Mus musculus Thrap3 Thyroid hormone receptor-associated protein 3 [Q569Z6] (entries 1 to 281 of 563)

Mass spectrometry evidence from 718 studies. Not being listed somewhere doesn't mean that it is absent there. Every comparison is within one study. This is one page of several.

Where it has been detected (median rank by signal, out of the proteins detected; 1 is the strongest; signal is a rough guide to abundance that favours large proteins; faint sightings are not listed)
* MH22a cells [no. 73 of 6300 (1 study)]
* spinal cord stem cell cultures [no. 120 of 4900 (1 study)]
* lymph node T cells [no. 160 of 7000 (1 study)]
* activated CD4+ T cells [no. 160 of 4600 (2 studies, 120 to 190)]
* colon epithelium (Mus musculus with Citrobacter rodentium) [no. 200 of 6300 (1 study)]
* E0771 cells [no. 200 of 6000 (1 study)]
* orthotopic ovarian tumor [no. 78 of 930 (1 study)]
* cardiac endothelial cells [no. 130 of 2100 (1 study)]
* naive CD8+ T cells [no. 220 of 4700 (2 studies, 150 to 280)]
* activated splenocytes [no. 230 of 5000 (1 study)]
* blood basophils [no. 210 of 3700 (1 study)]
* forebrain [no. 310 of 7600 (1 study)]
* bone marrow inflammatory monocytes [no. 290 of 6700 (1 study)]
* induced regulatory T cells [no. 220 of 3800 (1 study)]
* spleen B cells [no. 280 of 5900 (2 studies, 230 to 330)]
* skin fibroblasts [no. 290 of 5400 (1 study)]
* B16-F10 cells [no. 360 of 7400 (1 study)]
* Hoxb8-FL cells [no. 210 of 2600 (1 study)]
* B cells [no. 340 of 6000 (3 studies, 150 to 360)]
* Th2 cells [no. 380 of 7200 (2 studies, 240 to 520)]
* GT1-7 cells [no. 290 of 4200 (1 study)]
* CD4+ T cells [no. 370 of 6100 (9 studies, middle half 300 to 530)]
* posterior presomitic mesoderm [no. 410 of 7400 (1 study)]
* naive CD4+ T cells [no. 280 of 3500 (4 studies, 150 to 540)]
* embryo head [no. 420 of 7400 (1 study)]
* blood progenitor cells [no. 440 of 8300 (1 study)]
* T cells [no. 360 of 5100 (4 studies, 67 to 540)]
* CGR8 cells [no. 390 of 6000 (1 study)]
* femur [no. 400 of 6200 (1 study)]
* AML cells [no. 380 of 5600 (1 study)]
* cortical astrocytes [no. 410 of 6500 (1 study)]
* spinal cord neural stem cells [no. 380 of 5400 (1 study)]
* kidney medullary cells [no. 340 of 4200 (1 study)]
* preMegE bone marrow progenitors [no. 350 of 4200 (1 study)]
* anterior presomitic mesoderm [no. 480 of 7500 (1 study)]
* fibroblasts [no. 460 of 6400 (2 studies, 300 to 620)]
* spinal cord macrophages [no. 520 of 8400 (1 study)]
* T-cell blasts [no. 370 of 4100 (1 study)]
* intestinal organoids [no. 390 of 4600 (3 studies, 360 to 1200)]
* γδT17 cells [no. 460 of 6100 (1 study)]
* spermatogonia [no. 460 of 5900 (2 studies, 230 to 680)]
* marginal zone B cells [no. 420 of 4900 (1 study)]
* splenic marginal zone B cells [no. 420 of 4900 (1 study)]
* cardiac outflow tract [no. 480 of 6200 (1 study)]
* diaphragm [no. 480 of 6100 (1 study)]
* preCFU-E bone marrow progenitors [no. 410 of 4400 (1 study)]
* bone marrow pro/pre-B cells [no. 400 of 4200 (1 study)]
* somites [no. 530 of 7500 (1 study)]
* MEF cells [no. 440 of 5100 (1 study)]
* intestine [no. 540 of 7600 (3 studies, 300 to 930)]
* LLC cells [no. 460 of 5500 (1 study)]
* pelvis [no. 500 of 6100 (1 study)]
* lineage-negative bone marrow cells [no. 400 of 4000 (1 study)]
* leukemia stem cells [no. 510 of 6100 (2 studies, 320 to 690)]
* B16 cells [no. 490 of 5600 (1 study)]
* Th17 cells [no. 450 of 4600 (2 studies, 170 to 740)]
* bone marrow neutrophils [no. 420 of 4000 (3 studies, 370 to 620)]
* thymus [no. 610 of 7900 (2 studies, 600 to 620)]
* neocortex [no. 500 of 5100 (1 study)]
* cortical projection neurons [no. 260 of 1400 (1 study)]
* MIN6 cells [no. 520 of 5600 (2 studies, 370 to 670)]
* cortical neurons (Mus musculus with West Nile virus) [no. 480 of 4800 (1 study)]
* lung tumor [no. 490 of 5000 (2 studies, 190 to 800)]
* forearm bone [no. 560 of 6400 (1 study)]
* MutuDC cells [no. 570 of 6400 (1 study)]
* primary myoblasts [no. 500 of 5000 (2 studies, 280 to 720)]
* CD8+ T cells [no. 570 of 6500 (15 studies, middle half 480 to 700)]
* round spermatids [no. 560 of 6100 (2 studies, 400 to 720)]
* ovary [no. 600 of 6900 (2 studies, 300 to 900)]
* microglia [no. 560 of 6000 (9 studies, middle half 400 to 1000)]
* N9 microglia [no. 580 of 6300 (1 study)]
* activated B cells [no. 660 of 7800 (2 studies, 440 to 890)]
* colon epithelial cells [no. 520 of 4700 (5 studies, 390 to 780)]
* cytotoxic T cells [no. 610 of 6600 (5 studies, 600 to 730)]
* Ba/F3 cells [no. 530 of 4900 (3 studies, 360 to 720)]
* pre-B cells [no. 420 of 3000 (2 studies, 390 to 450)]
* forebrain excitatory neurons [no. 540 of 4700 (1 study)]
* BMA3.1A7 cells [no. 600 of 5500 (1 study)]
* lung tumor-derived cells [no. 340 of 1800 (1 study)]
* head [no. 620 of 5800 (1 study)]
* pancreatic cancer cells [no. 700 of 7100 (1 study)]
* bone marrow monocytes [no. 540 of 4100 (1 study)]
* cortical neurons [no. 640 of 5800 (6 studies, 230 to 3200)]
* neural stem cells [no. 520 of 3600 (4 studies, 450 to 1100)]
* mIMCD-3 cells [no. 630 of 5100 (2 studies, 390 to 860)]
* hepatocytes [no. 640 of 5300 (4 studies, 420 to 1800)]
* LM3 cells [no. 670 of 5800 (1 study)]
* NSC-34 cells [no. 700 of 6300 (1 study)]
* spermatocytes [no. 740 of 7000 (1 study)]
* small cell lung cancer cells [no. 680 of 5700 (1 study)]
* peritoneal exudate cells [no. 620 of 4700 (1 study)]
* muscle stem cells [no. 690 of 5900 (2 studies, 540 to 840)]
* lung adenocarcinoma cells [no. 680 of 5500 (1 study)]
* RAW264.7 cells [no. 650 of 5100 (4 studies, 100 to 760)]
* osteoclasts [no. 540 of 3400 (1 study)]
* neural retina [no. 730 of 6200 (2 studies, 720 to 730)]
* embryo [no. 700 of 5700 (1 study)]
* J774A.1 cells [no. 710 of 5900 (1 study)]
* kidney abscess (Mus musculus with Staphylococcus aureus) [no. 420 of 2100 (1 study)]
* tail tendon [no. 450 of 2300 (1 study)]
* tenocytes [no. 740 of 6200 (1 study)]
* lung neutrophils [no. 600 of 4000 (2 studies, 390 to 800)]
* hematopoietic stem cells [no. 370 of 1500 (3 studies, 150 to 400)]
* inhibitory forebrain neurons [no. 580 of 3800 (1 study)]
* blood myeloid cells [no. 740 of 6000 (1 study)]
* mast cells [no. 780 of 6600 (1 study)]
* immortalized bone marrow-derived macrophages [no. 640 of 4400 (5 studies, 190 to 740)]
* glomerular endothelial cells [no. 620 of 4000 (1 study)]
* spleen [no. 820 of 7000 (10 studies, middle half 500 to 940)]
* liver sinusoidal endothelial cells [no. 790 of 6500 (1 study)]
* spleen T cells [no. 570 of 3300 (1 study)]
* AML12 cells [no. 630 of 4100 (3 studies, 600 to 960)]
* hematopoietic progenitor cells [no. 800 of 6600 (1 study)]
* cortical GFP-negative cells [no. 620 of 3900 (2 studies, 560 to 680)]
* BV-2 cells [no. 770 of 6000 (5 studies, 80 to 2000)]
* CLU177 cells [no. 640 of 4100 (1 study)]
* embryonic stem cells [no. 710 of 4900 (26 studies, middle half 560 to 1000)]
* neural progenitor cells [no. 490 of 2400 (3 studies, 300 to 530)]
* synovial fluid cells [no. 570 of 3100 (1 study)]
* sublingual gland [no. 630 of 3900 (1 study)]
* bEnd.3 cells [no. 740 of 5300 (2 studies, 490 to 990)]
* natural killer cells [no. 690 of 4600 (2 studies, 340 to 1000)]
* cortical thymic epithelial cells [no. 560 of 2900 (1 study)]
* LSK hematopoietic stem and progenitor cells [no. 400 of 1500 (1 study)]
* splenic CD4+ T cells [no. 420 of 1700 (1 study)]
* EpH4 cells [no. 440 of 1800 (1 study)]
* Y1 cells [no. 620 of 3400 (1 study)]
* NIH-3T3 cells [no. 720 of 4600 (8 studies, middle half 630 to 820)]
* IMG microglial cells [no. 970 of 7700 (2 studies, 650 to 1300)]
* dendritic cells [no. 260 of 560 (1 study)]
* Neuro-2a cells [no. 800 of 5200 (4 studies, 560 to 1200)]
* calvaria [no. 750 of 4600 (1 study)]
* abscess interface (Mus musculus with Staphylococcus aureus) [no. 520 of 2200 (1 study)]
* gastruloids [no. 790 of 5000 (1 study)]
* cancer-associated fibroblasts [no. 830 of 5500 (1 study)]
* RIL-175 cells [no. 490 of 1900 (1 study)]
* alveolar type 2 cells [no. 700 of 3700 (1 study)]
* small intestine epithelium [no. 770 of 4200 (2 studies, 570 to 960)]
* cone photoreceptors [no. 400 of 1100 (1 study)]
* large intestine [no. 1000 of 7300 (1 study)]
* mesangial cells [no. 720 of 3500 (1 study)]
* Paneth cells (Mus musculus with Salmonella enterica) [no. 830 of 4600 (1 study)]
* embryonic fibroblasts [no. 860 of 4800 (26 studies, middle half 610 to 1200)]
* pluripotent stem cells [no. 1000 of 7000 (1 study)]
* retina [no. 690 of 3100 (15 studies, middle half 430 to 1000)]
* Paneth cells [no. 850 of 4600 (1 study)]
* gastric epithelial cells [no. 840 of 4400 (1 study)]
* ML-1 cells [no. 1100 of 7000 (1 study)]
* thalamus [no. 1200 of 8800 (1 study)]
* testis [no. 950 of 5500 (8 studies, middle half 680 to 1400)]
* glomeruli [no. 1300 of 9700 (1 study)]
* dentate gyrus granule cell layer [no. 790 of 3700 (1 study)]
* C2C12 cells [no. 1000 of 6100 (2 studies, 870 to 1100)]
* reprogrammed hepatocytes [no. 800 of 3800 (1 study)]
* Hoxb8 progenitor cells [no. 910 of 4800 (1 study)]
* muscle satellite cells [no. 690 of 2700 (1 study)]
* jejunum [no. 980 of 5400 (3 studies, 580 to 3500)]
* Pfa1 cells [no. 860 of 4100 (1 study)]
* mammary tumor cells [no. 710 of 2800 (2 studies, 640 to 780)]
* monocytic MDSCs [no. 590 of 1900 (1 study)]
* hepatoma cells [no. 1300 of 8600 (1 study)]
* blastocyst [no. 930 of 4400 (3 studies, 330 to 1000)]
* primary neurons [no. 1400 of 9200 (1 study)]
* pancreatic islets [no. 1100 of 5700 (6 studies, 620 to 1800)]
* liver endothelial cells [no. 930 of 4100 (1 study)]
* intestinal epithelial cells [no. 1200 of 7300 (1 study)]
* NCU10K cells [no. 870 of 3600 (1 study)]
* bone marrow [no. 970 of 4400 (4 studies, 330 to 1200)]
* Renca cells [no. 440 of 920 (1 study)]
* paw skin [no. 1200 of 6900 (2 studies, 1200 to 1300)]
* immortalized macrophages [no. 860 of 3400 (2 studies, 480 to 1200)]
* circle of Willis [no. 950 of 4000 (1 study)]
* visceral adipose tissue [no. 1200 of 6300 (2 studies, 510 to 1900)]
* rod photoreceptors [no. 500 of 1100 (1 study)]
* cerebral microvessels [no. 740 of 2300 (1 study)]
* colon enterocytes [no. 600 of 1500 (1 study)]
* ileum [no. 1200 of 6100 (1 study)]
* pancreatic epithelial cells [no. 1100 of 5400 (1 study)]
* iKras PDAC cells [no. 1100 of 5100 (1 study)]
* distal colon [no. 1200 of 6000 (1 study)]
* back skin [no. 950 of 3600 (1 study)]
* activated T cells [no. 750 of 2300 (1 study)]
* intestinal crypts [no. 970 of 3800 (2 studies, 510 to 1400)]
* macrophages [no. 1200 of 5500 (2 studies, 780 to 1600)]
* calvarial osteoblasts [no. 1100 of 4800 (1 study)]
* RAW264.7 cells (Mus musculus with Streptococcus suis) [no. 860 of 2800 (1 study)]
* proximal colon [no. 1300 of 5900 (1 study)]
* bone marrow-derived macrophages [no. 1100 of 4300 (12 studies, middle half 800 to 1400)]
* subcutaneous adipose tissue [no. 1300 of 6200 (2 studies, 740 to 1800)]
* colon absorptive progenitor cells [no. 670 of 1600 (1 study)]
* podocytes [no. 1200 of 5500 (2 studies, 1000 to 1500)]
* submandibular gland [no. 1000 of 3900 (1 study)]
* colon crypt stem cells [no. 670 of 1600 (1 study)]
* fetal liver HSPCs [no. 1000 of 3800 (1 study)]
* mini-oocytes [no. 1300 of 6000 (1 study)]
* lung [no. 1300 of 5700 (18 studies, middle half 1000 to 1600)]
* glomerulus [no. 1200 of 5100 (4 studies, 870 to 1400)]
* KP-1 cells [no. 1000 of 3600 (1 study)]
* tendon [no. 1000 of 3600 (1 study)]
* nucleus pulposus [no. 1100 of 4300 (1 study)]
* stomach [no. 1500 of 7700 (3 studies, 1200 to 2100)]
* cecum [no. 1100 of 4200 (1 study)]
* kidney cortex [no. 740 of 1800 (1 study)]
* frontal cortex [no. 1300 of 5400 (2 studies)]
* pancreas [no. 1600 of 7400 (2 studies, 1400 to 1700)]
* heart endothelial cells [no. 520 of 820 (1 study)]
* small intestine [no. 1400 of 6000 (2 studies, 510 to 2300)]
* kidney [no. 1400 of 5500 (22 studies, middle half 1000 to 2000)]
* olfactory bulb [no. 1100 of 3600 (3 studies, 1000 to 1500)]
* peritoneal mast cells [no. 1300 of 4700 (1 study)]
* muscle [no. 1100 of 3500 (2 studies, 950 to 1200)]
* hippocampal CA pyramidal cell layer [no. 1100 of 3800 (1 study)]
* cortical cultures [no. 950 of 2700 (2 studies, 150 to 1800)]
* cerebellum [no. 1100 of 3600 (11 studies, middle half 950 to 1300)]
* pancreatic cancer organoids [no. 1300 of 5100 (1 study)]
* neuroblastoma tumor [no. 1700 of 8200 (2 studies, 1000 to 2400)]
* CT26 cells [no. 880 of 2100 (1 study)]
* pulmonary artery smooth muscle cells [no. 900 of 2200 (1 study)]
* cultured microglia [no. 1600 of 7000 (1 study)]
* quadriceps muscle [no. 1200 of 4200 (2 studies, 1100 to 1400)]
* thoracic aorta [no. 1700 of 7900 (1 study)]
* liver [no. 1300 of 4800 (86 studies, middle half 960 to 1700)]
* muscle-tendon junction [no. 1100 of 3400 (1 study)]
* kidney glomerulus [no. 1800 of 8800 (1 study)]
* gonadal adipose tissue [no. 1600 of 6400 (1 study)]
* cerebral cortex [no. 1400 of 5000 (13 studies, middle half 1000 to 2000)]
* lung fibroblasts [no. 1700 of 7100 (1 study)]
* splenic red pulp macrophages [no. 1600 of 6400 (1 study)]
* lung endothelial cells [no. 620 of 900 (1 study)]
* colon secretory progenitor cells [no. 690 of 1100 (1 study)]
* adipose tissue [no. 1700 of 6500 (1 study)]
* brain [no. 1600 of 5800 (33 studies, middle half 1100 to 2000)]
* Hoxb8-derived neutrophils [no. 1300 of 3900 (1 study)]
* embryonic cerebral cortex [no. 1700 of 6200 (2 studies, 1300 to 2000)]
* forepaw [no. 1200 of 3500 (1 study)]
* pericytes [no. 1500 of 5000 (1 study)]
* bone marrow-derived dendritic cells [no. 1200 of 2900 (2 studies, 760 to 1500)]
* astrocytes [no. 1800 of 6800 (2 studies, 1400 to 2200)]
* colonic mucus [no. 840 of 1500 (1 study)]
* preosteoclasts [no. 1600 of 5600 (1 study)]
* alveolar macrophages [no. 1400 of 4000 (1 study)]
* brain endothelial cells [no. 1400 of 4300 (5 studies, 770 to 3300)]
* gonadal white adipocytes [no. 2000 of 7600 (1 study)]
* type II pneumocytes [no. 900 of 1600 (1 study)]
* TtT/GF cells [no. 1000 of 2000 (1 study)]
* peritoneal macrophages [no. 1900 of 6800 (1 study)]
* lymph node fibroblastic reticular cells [no. 1200 of 2800 (1 study)]
* skin [no. 1200 of 2600 (4 studies, 1000 to 1600)]
* heart left ventricle [no. 1600 of 4600 (4 studies, 660 to 2500)]
* dorsal root ganglion macrophages [no. 1000 of 1900 (1 study)]
* lens [no. 1300 of 3100 (2 studies, 800 to 1800)]
* oocytes [no. 1400 of 3600 (3 studies, 1100 to 2200)]
* epididymal white adipose tissue [no. 1800 of 5500 (4 studies, 910 to 4800)]
* prefrontal cortex [no. 1800 of 5600 (4 studies, 930 to 2700)]
* Hepa 1-6 cells [no. 1900 of 6100 (2 studies, 1700 to 2100)]
* subcutaneous white adipose tissue [no. 1900 of 6100 (3 studies, 1600 to 3200)]
* dorsal root ganglion [no. 2200 of 7900 (3 studies, 600 to 2700)]
* 3T3-L1 adipocytes [no. 1400 of 3000 (1 study)]
* primary hepatocytes [no. 1800 of 4900 (2 studies, 680 to 2900)]
* Pfa1 embryonic fibroblasts [no. 1100 of 1900 (1 study)]
* striatum [no. 1900 of 5700 (7 studies, 280 to 2700)]
* colon [no. 1600 of 3700 (10 studies, middle half 1200 to 1800)]
* brainstem [no. 1800 of 5000 (2 studies, 1700 to 1900)]
* late 2-cell embryo [no. 2000 of 5200 (2 studies, 1900 to 2000)]
* hippocampal slice culture [no. 1100 of 1700 (1 study)]
* soleus muscle [no. 1900 of 4900 (4 studies, 1500 to 2200)]
* C2C12 myoblasts [no. 1100 of 1700 (1 study)]
* kidney tubules [no. 2100 of 6100 (2 studies, 1400 to 2900)]
* gastrocnemius muscle [no. 1600 of 3500 (2 studies, 1100 to 2200)]
* Hoxb8-derived macrophages [no. 2000 of 5100 (2 studies, 1800 to 2200)]
* C2C12 myotubes [no. 1700 of 3700 (4 studies, 1300 to 1800)]
* granulosa cells [no. 1600 of 3200 (1 study)]
* hippocampus [no. 1900 of 4500 (31 studies, middle half 1400 to 2200)]
* bone marrow-derived dendritic cells (Mus musculus with Murine coronavirus) [no. 1500 of 2600 (1 study)]
* sciatic nerve [no. 2400 of 6700 (4 studies, 1900 to 3500)]
* superior mesenteric artery [no. 1500 of 2400 (1 study)]
* liver-recruited macrophages [no. 2000 of 4600 (1 study)]
* hypothalamus [no. 2400 of 6300 (5 studies, 1400 to 3700)]
* heart [no. 2000 of 4200 (21 studies, middle half 1400 to 2200)]
* cortical cultures (Mus musculus with Human alphaherpesvirus 1) [no. 1900 of 4100 (1 study)]
* late 1-cell embryo [no. 2200 of 5200 (2 studies, 2000 to 2400)]